Title: YWHAE (14-3-3 protein epsilon) in Bos taurus

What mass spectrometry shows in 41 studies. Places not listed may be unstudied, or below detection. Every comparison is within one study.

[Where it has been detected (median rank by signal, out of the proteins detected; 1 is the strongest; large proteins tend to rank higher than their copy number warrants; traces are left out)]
* soft palate epithelial cells (Bos taurus with Foot-and-mouth disease virus): no. 7 of 2400 (1 study)
* submandibular gland: no. 13 of 3100 (1 study)
* arcuate nucleus: no. 19 of 4300 (1 study)
* granulosa cells: no. 41 of 4100 (1 study)
* anterior pituitary: no. 42 of 3800 (1 study)
* endometrial epithelial cells: no. 47 of 1700 (1 study)
* embryo: no. 49 of 1700 (1 study)
* corpus luteum: no. 52 of 1700 (1 study)
* kidney: no. 95 of 5200 (1 study)
* testis: no. 94 of 4400 (1 study)
* cumulus cells: no. 66 of 2100 (1 study)
* cerebral cortex: no. 50 of 1200 (1 study)
* 4-6 cell embryo: no. 65 of 1600 (1 study)
* rumen epithelium: no. 96 of 3000 (1 study)
* 8-12 cell embryo: no. 73 of 1600 (1 study)
* blastocyst: no. 90 of 2200 (2 studies, 68 to 110)
* vitreous humor: no. 71 of 1200 (1 study)
* skeletal muscle: no. 98 of 580 (2 studies, 97 to 100)
* oocytes: no. 120 of 700 (2 studies, 96 to 140)
* longissimus thoracis muscle: no. 120 of 600 (1 study)
* rumen wall: no. 120 of 560 (1 study)
* MDBK cells (Bos taurus with Caprine alphaherpesvirus 1): no. 300 of 3100 (1 study)
* MDBK cells: no. 300 of 3100 (1 study)
* liver: no. 160 of 720 (1 study)
* milk somatic cells: no. 240 of 1500 (1 study)
* blood serum: no. 160 of 400 (1 study)
* myoblasts: no. 620 of 4800 (1 study)
* sperm: no. 910 of 1700 (3 studies, 450 to 1400)

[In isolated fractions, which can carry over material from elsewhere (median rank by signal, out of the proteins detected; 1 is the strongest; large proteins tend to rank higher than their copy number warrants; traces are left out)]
* lens cortex, soluble fraction: no. 46 of 710 (1 study)
* ovarian medulla, decellularized extracellular matrix: no. 83 of 2200 (1 study)
* retinal rod outer segment discs, soluble fraction: no. 26 of 140 (1 study)
* lens cortex, insoluble fraction: no. 78 of 1200 (1 study)
* oviduct, decellularized extracellular matrix: no. 130 of 2500 (1 study)
* BL20 cells, extracellular vesicles (Bos taurus with Theileria annulata): no. 89 of 810 (1 study)
* ovarian cortex, decellularized extracellular matrix: no. 140 of 1900 (1 study)
* endometrium, decellularized extracellular matrix: no. 150 of 1900 (1 study)
* bone, guanidine HCl extract: no. 100 of 620 (1 study)
* vitreous humor, extracellular vesicles: no. 130 of 970 (1 study)
* retinal rod outer segment discs, membranes: no. 85 of 380 (1 study)
* articular cartilage, culture medium: no. 94 of 470 (1 study)
* uterine fluid, extracellular vesicles: no. 180 of 1600 (2 studies, 42 to 320)
* liver, membranes: no. 150 of 1000 (1 study)
* rod outer segments, membranes: no. 260 of 2900 (1 study)
* heart, mitochondria: no. 330 of 3500 (1 study)
* seminal plasma, extracellular vesicles: no. 240 of 1800 (1 study)
* fetal bovine serum, small extracellular vesicles: no. 220 of 800 (1 study)

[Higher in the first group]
* conventional differentiation medium vs undifferentiated myoblasts in myoblast medium, in primary bovine myoblast lines derived from skeletal muscle and expanded in culture: 1.4-fold (n=2)

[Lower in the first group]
* mechanical injury vs uninjured, in culture medium of knee articular cartilage explants from 1-2-week-old calves: 1.6-fold (n=3)

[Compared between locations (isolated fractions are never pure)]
* ovarian cortex vs ovarian medulla, in Bos taurus decellularized extracellular matrix: 1.7-fold lower (n=10)